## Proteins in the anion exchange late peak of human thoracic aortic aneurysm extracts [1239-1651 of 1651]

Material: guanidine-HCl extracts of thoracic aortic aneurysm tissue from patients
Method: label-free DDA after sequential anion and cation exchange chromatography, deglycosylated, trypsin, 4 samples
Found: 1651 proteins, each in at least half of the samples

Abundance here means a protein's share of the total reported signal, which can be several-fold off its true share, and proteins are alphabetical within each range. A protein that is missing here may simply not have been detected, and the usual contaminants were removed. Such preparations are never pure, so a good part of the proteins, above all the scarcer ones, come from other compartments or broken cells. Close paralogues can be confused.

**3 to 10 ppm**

| Gene | Protein id |
| --- | --- |
| ACOT1/ACOT2 | Q86TX2 |
| ACOT9 | Q9Y305 |
| ACTR10 | Q9NZ32 |
| ACTR1B | P42025 |
| AGRN | O00468 |
| AIFM1 | O95831 |
| ANTXR1 | Q9H6X2 |
| BTF3 | P20290 |
| BTF3L4 | Q96K17 |
| CA3 | P07451 |
| CCN1 | O00622 |
| CD99 | P14209 |
| CHMP5 | Q9NZZ3 |
| CIRBP | Q14011 |
| COG1 | Q8WTW3 |
| CPQ | Q9Y646 |
| CSE1L | P55060 |
| DDX6 | P26196 |
| DECR1 | Q16698 |
| DNAJC3 | Q13217 |
| DNPEP | Q9ULA0 |
| DPP3 | Q9NY33 |
| DUSP3 | P51452 |
| ECH1 | Q13011 |
| EIF3B | P55884 |
| EIF3M | Q7L2H7 |
| ELAVL1 | Q15717 |
| ENOPH1 | Q9UHY7 |
| ERO1A | Q96HE7 |
| FARSB | Q9NSD9 |
| FCN2 | Q15485 |
| FH | P07954 |
| GAA | P10253 |
| GART | P22102 |
| GNAQ | P50148 |
| GSS | P48637 |
| GUK1 | Q16774 |
| HNRNPF | P52597 |
| HNRNPH3 | P31942 |
| HNRNPUL2 | Q1KMD3 |
| HSD17B4 | P51659 |
| HSP90AB4P | Q58FF6 |
| IDH2 | P48735 |
| IGFALS | P35858 |
| IPO7 | O95373 |
| KLKB1 | P03952 |
| KRAS/HRAS | P01116 |
| LARS1 | Q9P2J5 |
| LIMS3/LIMS4 | P0CW19 |
| LMAN2 | Q12907 |
| LRG1 | P02750 |
| LRRC47 | Q8N1G4 |
| LRRFIP1 | Q32MZ4 |
| LRRFIP2 | Q9Y608 |
| LXN | Q9BS40 |
| MASP2 | O00187 |
| MAT2A | P31153 |
| MDK | P21741 |
| MMP23B | O75900 |
| MNDA | P41218 |
| MTDH | Q86UE4 |
| MYDGF | Q969H8 |
| NAE1 | Q13564 |
| NAPRT | Q6XQN6 |
| NDUFV1 | P49821 |
| NIPSNAP3A | Q9UFN0 |
| NME3 | Q13232 |
| NT5C | Q8TCD5 |
| NUDT5 | Q9UKK9 |
| NUMA1 | Q14980 |
| OGDH | Q02218 |
| OPTN | Q96CV9 |
| OSBPL9 | Q96SU4 |
| OTOGL | Q3ZCN5 |
| PAIP1 | Q9H074 |
| PALM2AKAP2 | Q9Y2D5 |
| PCBD1 | P61457 |
| PDE3A | Q14432 |
| PDHB | P11177 |
| PKP1 | Q13835 |
| PLOD1 | Q02809 |
| PPA2 | Q9H2U2 |
| PPP2R2A | P63151 |
| PRSS23 | O95084 |
| PSMD13 | Q9UNM6 |
| PXN | P49023 |
| PYGL | P06737 |
| PYGM | P11217 |
| RAB10 | P61026 |
| RAB34 | Q9BZG1 |
| RANBP2 | P49792 |
| RBMX | P38159 |
| RELA | Q04206 |
| RIC8A | Q9NPQ8 |
| RPL13 | P26373 |
| RPL15 | P61313 |
| RPL32 | P62910 |
| RPS17 | P08708 |
| RPS26/RPS26P11 | P62854 |
| RPS29 | P62273 |
| RPS6 | P62753 |
| RUFY3 | Q7L099 |
| S100A16 | Q96FQ6 |
| SCRN2 | Q96FV2 |
| SEC23A | Q15436 |
| SERPINB9 | P50453 |
| SH3GLB1 | Q9Y371 |
| SLC25A11 | Q02978 |
| SLC25A6 | P12236 |
| SLC4A1 | P02730 |
| SMARCC2 | Q8TAQ2 |
| SNRPD1 | P62314 |
| SNRPD2 | P62316 |
| SORD | Q00796 |
| SPR | P35270 |
| SSC5D | A1L4H1 |
| SWAP70 | Q9UH65 |
| SYPL1 | Q16563 |
| TARS1 | P26639 |
| TBCB | Q99426 |
| THBS3 | P49746 |
| THRAP3 | Q9Y2W1 |
| THSD4 | Q6ZMP0 |
| TJP2 | Q9UDY2 |
| TMX4 | Q9H1E5 |
| TRIM25 | Q14258 |
| TRIOBP | Q9H2D6 |
| TRIP10 | Q15642 |
| UBE2D3/UBE2D2 | P61077 |
| UBE2L3/UBE2L5 | P68036 |
| VPS29 | Q9UBQ0 |
| WDR77 | Q9BQA1 |
| YAP1 | P46937 |

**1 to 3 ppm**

| Gene | Accession |
| --- | --- |
| ABR | Q12979 |
| ACAA2 | P42765 |
| ACAT2 | Q9BWD1 |
| ADIRF | Q15847 |
| AGL | P35573 |
| AKT1 | P31749 |
| ANO6 | Q4KMQ2 |
| APOC3 | P02656 |
| ARF6 | P62330 |
| ASL | P04424 |
| ATP2B4 | P23634 |
| ATP6V1B2 | P21281 |
| B2M | P61769 |
| BCAP31 | P51572 |
| BPGM | P07738 |
| BROX | Q5VW32 |
| CAMSAP2 | Q08AD1 |
| CARHSP1 | Q9Y2V2 |
| CARS1 | P49589 |
| CASK | O14936 |
| CBX3/CBX1 | Q13185 |
| CD200 | P41217 |
| CENPE | Q02224 |
| CHCHD3 | Q9NX63 |
| CHMP2B/CORO2A | Q9UQN3 |
| CHMP4B | Q9H444 |
| CISD1 | Q9NZ45 |
| CLASP1 | Q7Z460 |
| CNBP | P62633 |
| COPB2 | P35606 |
| COPE | O14579 |
| COPS5 | Q92905 |
| CORO1A | P31146 |
| COTL1 | Q14019 |
| CPE | P16870 |
| CPN2 | P22792 |
| CSDE1 | O75534 |
| CSNK2A1/CSNK2A3 | P68400 |
| CTNND1 | O60716 |
| CTSL | P07711 |
| CUL3 | Q13618 |
| DCTN4 | Q9UJW0 |
| DELE1 | Q14154 |
| DHX9 | Q08211 |
| DIAPH1 | O60610 |
| DNAJB4 | Q9UDY4 |
| DPP7 | Q9UHL4 |
| DYNC1LI1 | Q9Y6G9 |
| ECI1 | P42126 |
| ECM2 | O94769 |
| EIF2B1 | Q14232 |
| EIF3C/EIF3CL | Q99613 |
| EIF3E | P60228 |
| EIF3F | O00303 |
| EIF4A3 | P38919 |
| EIF4B | P23588 |
| EIF4G2 | P78344 |
| EMC2 | Q15006 |
| EOGT | Q5NDL2 |
| EPN3 | Q9H201 |
| FAM120A | Q9NZB2 |
| FKBP10 | Q96AY3 |
| FKBP5 | Q13451 |
| FLOT1 | O75955 |
| FYCO1 | Q9BQS8 |
| G3BP2 | Q9UN86 |
| GATD3 | P0DPI2 |
| GEM | P55040 |
| GLIPR2 | Q9H4G4 |
| GLRX3 | O76003 |
| GRIPAP1 | Q4V328 |
| GUCY1A2 | P33402 |
| HCFC1 | P51610 |
| HEBP1 | Q9NRV9 |
| HSDL2 | Q6YN16 |
| HSPA4L | O95757 |
| HSPH1 | Q92598 |
| IFITM3/IFITM2/IFITM1 | Q01628 |
| IGFBPL1 | Q8WX77 |
| IGHV2-70D | A0A0C4DH43 |
| IGHV4-28 | A0A0C4DH34 |
| IGKV1-5 | P01602 |
| IGLV1-51 | P01701 |
| IGLV3-25/IGLV3-27 | P01717 |
| IMPDH2 | P12268 |
| ISG15 | P05161 |
| ISOC1 | Q96CN7 |
| IVD | P26440 |
| KANK1 | Q14678 |
| KGD4 | P82909 |
| KPNA1/KPNA6/KPNA5 | P52294 |
| LGALS7 | P47929 |
| LHPP | Q9H008 |
| LOX | P28300 |
| LRRC59 | Q96AG4 |
| MAP3K20 | Q9NYL2 |
| MBNL1/MBNL2/MBNL3 | Q9NR56 |
| METAP2 | P50579 |
| MGAT1 | P26572 |
| MMRN2 | Q9H8L6 |
| MPST | P25325 |
| MYEF2 | Q9P2K5 |
| NDUFS5 | O43920 |
| NEK9 | Q8TD19 |
| NES | P48681 |
| NFIX/NFIA | Q14938 |
| NMT1/NMT2 | P30419 |
| NPEPL1 | Q8NDH3 |
| NQO1 | P15559 |
| NQO2 | P16083 |
| NT5DC1 | Q5TFE4 |
| NT5E | P21589 |
| NUDT4 | Q9NZJ9 |
| OAF | Q86UD1 |
| OSBP | P22059 |
| PACS1 | Q6VY07 |
| PAICS | P22234 |
| PARP1 | P09874 |
| PDCD2L | Q9BRP1 |
| PDCD4 | Q53EL6 |
| PDXK | O00764 |
| PEPD | P12955 |
| PF4/PF4V1 | P02776 |
| PHYHD1 | Q5SRE7 |
| PI16 | Q6UXB8 |
| PPA1 | Q15181 |
| PPFIBP1 | Q86W92 |
| PPIC | P45877 |
| PPIL1 | Q9Y3C6 |
| PPM1B | O75688 |
| PPM1F | P49593 |
| PPME1 | Q9Y570 |
| PPP5C | P53041 |
| PRKACG | P22612 |
| PRKAG1 | P54619 |
| PRNP | P04156 |
| PRPF19 | Q9UMS4 |
| PRPH | P41219 |
| PRPSAP1 | Q14558 |
| PSMB7 | Q99436 |
| PSMC1 | P62191 |
| PSMD5 | Q16401 |
| PSMD6 | Q15008 |
| PSMD8 | P48556 |
| PSME2 | Q9UL46 |
| PTN | P21246 |
| PTPRS | Q13332 |
| QARS1 | P47897 |
| QPCT | Q16769 |
| RAB11FIP5 | Q9BXF6 |
| RAB1A | P62820 |
| RARS1 | P54136 |
| RBBP7/RBBP4 | Q16576 |
| RBM3 | P98179 |
| RBMXL1 | Q96E39 |
| RPL13A | P40429 |
| RPL18 | Q07020 |
| RPL27A | P46776 |
| RPL31 | P62899 |
| RPS19 | P39019 |
| RPS8 | P62241 |
| RUVBL2 | Q9Y230 |
| SAA4 | P35542 |
| SAE1 | Q9UBE0 |
| SAMHD1 | Q9Y3Z3 |
| SDCBP | O00560 |
| SDHB | P21912 |
| SEC22B | O75396 |
| SETD7 | Q8WTS6 |
| SFPQ | P23246 |
| SLC44A2 | Q8IWA5 |
| SMAP1 | Q8IYB5 |
| SNX3 | O60493 |
| SNX4 | O95219 |
| SRM | P19623 |
| STAM2 | O75886 |
| SUB1 | P53999 |
| SUCLA2 | Q9P2R7 |
| SUGT1 | Q9Y2Z0 |
| SULF2 | Q8IWU5 |
| SYCP2 | Q9BX26 |
| TBL1XR1/TBL1X/TBL1Y | Q9BZK7 |
| TFPI | P10646 |
| THUMPD1 | Q9NXG2 |
| TJP1 | Q07157 |
| TMA7/TMA7B | Q9Y2S6 |
| TMED4 | Q7Z7H5 |
| TMPO | P42166 |
| TMT1A | Q9H8H3 |
| TNFSF13 | O75888 |
| TNKS1BP1 | Q9C0C2 |
| TOMM70 | O94826 |
| TPD52L2 | O43399 |
| TPT1 | P13693 |
| TRIM47 | Q96LD4 |
| TYMP | P19971 |
| UBA6 | A0AVT1 |
| UBE2M | P61081 |
| UBE2N/UBE2NL | P61088 |
| UBE2Z | Q9H832 |
| UQCRB | P14927 |
| VASN | Q6EMK4 |
| XPO7 | Q9UIA9 |
| ZC3H15 | Q8WU90 |

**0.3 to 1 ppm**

| Gene | Accession |
| --- | --- |
| ABCE1 | P61221 |
| ACTN2 | P35609 |
| ADI1 | Q9BV57 |
| AIDA | Q96BJ3 |
| ARL3 | P36405 |
| BCAP29 | Q9UHQ4 |
| CFHR3 | Q02985 |
| COL21A1 | Q96P44 |
| CRIM1 | Q9NZV1 |
| DCXR | Q7Z4W1 |
| DFFA | O00273 |
| DKK2 | Q9UBU2 |
| EEF1E1 | O43324 |
| EGFR | P00533 |
| EIF2AK2 | P19525 |
| EIF3H | O15372 |
| ESYT2 | A0FGR8 |
| GIT2 | Q14161 |
| GOLGA2 | Q08379 |
| GSTT2B/GSTT2 | P0CG30 |
| GYS1 | P13807 |
| H1-5 | P16401 |
| HPR | P00739 |
| HUWE1 | Q7Z6Z7 |
| IAH1 | Q2TAA2 |
| KANSL1L | A0AUZ9 |
| KHSRP | Q92945 |
| LAMB1 | P07942 |
| LTBP3 | Q9NS15 |
| MECP2 | P51608 |
| NDUFS1 | P28331 |
| NIBAN2 | Q96TA1 |
| NPLOC4 | Q8TAT6 |
| NSFL1C | Q9UNZ2 |
| NTN1 | O95631 |
| NUB1 | Q9Y5A7 |
| NUDT21 | O43809 |
| PBDC1 | Q9BVG4 |
| PDGFRL | Q15198 |
| PDP1 | Q9P0J1 |
| PEF1 | Q9UBV8 |
| PHAX | Q9H814 |
| POF1B | Q8WVV4 |
| PPP2R5A | Q15172 |
| PTK2 | Q05397 |
| PXDN | Q92626 |
| RAB31/RAB22A | Q13636 |
| RPL4 | P36578 |
| RRAD | P55042 |
| RTCA | O00442 |
| SEMA3B | Q13214 |
| SERPINA10 | Q9UK55 |
| SF3B6 | Q9Y3B4 |
| SNRPA1 | P09661 |
| SNX5 | Q9Y5X3 |
| SRRT | Q9BXP5 |
| SRSF5/SRSF4/SRSF6 | Q13243 |
| SRSF7 | Q16629 |
| SSRP1 | Q08945 |
| STX7 | O15400 |
| STXBP1 | P61764 |
| STXBP3 | O00186 |
| SULF1 | Q8IWU6 |
| TFAM | Q00059 |
| THYN1 | Q9P016 |
| TNS2 | Q63HR2 |
| TTLL12 | Q14166 |
| UFM1 | P61960 |
| UGGT1 | Q9NYU2 |
| VPS45 | Q9NRW7 |
| VWA1 | Q6PCB0 |
| WASF2 | Q9Y6W5 |
| XPNPEP1 | Q9NQW7 |

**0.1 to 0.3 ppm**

| Gene | Accession |
| --- | --- |
| ADSL | P30566 |
| COL3A1 | P02461 |
| SFRP2 | Q96HF1 |